== Stearate versus vehicle: sphingomyelins in spent medium of human Huh7 cells ==

Huh7 human hepatoma cells were cultured for 48 hours in delipidated medium with 100 µM BSA-bound stearate (saturated 18:0) or a BSA-ethanol vehicle. Sphingomyelin species in the spent medium were measured by targeted LC-MS/MS. Ceramide synthases attach fatty acyl chains to the sphingoid base, and the resulting ceramides are converted to sphingomyelin, part of which leaves the cell.

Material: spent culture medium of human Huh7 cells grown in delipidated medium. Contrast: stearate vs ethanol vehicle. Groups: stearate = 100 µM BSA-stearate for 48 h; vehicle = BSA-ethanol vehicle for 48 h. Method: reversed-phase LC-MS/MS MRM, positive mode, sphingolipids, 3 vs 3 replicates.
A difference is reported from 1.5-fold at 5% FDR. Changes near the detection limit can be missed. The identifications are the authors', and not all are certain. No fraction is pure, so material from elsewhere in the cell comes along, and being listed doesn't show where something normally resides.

Of 22 compounds tested, 5 were higher and none lower in “stearate” than in “vehicle”.

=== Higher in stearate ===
Compound	Factor	q
SM 36:0;O2	4.3-fold	4e-05
SM 38:0;O2	3-fold	0.004
SM 38:1;O2	2.6-fold	9e-05
SM 36:1;O2	2.1-fold	0.0006
SM 44:2;O2	1.6-fold	0.03

Among the species that rose, SM 36:0, 36:1, 38:0 and 38:1 are those expected to carry an 18:0 or longer saturated acyl chain, consistent with stearate being built into ceramide and then sphingomyelin; SM 44:2 also rose. SM 36:0 is presumably the dihydro form with a saturated sphingoid base. The medium contains some sphingomyelin of its own before it meets the cells.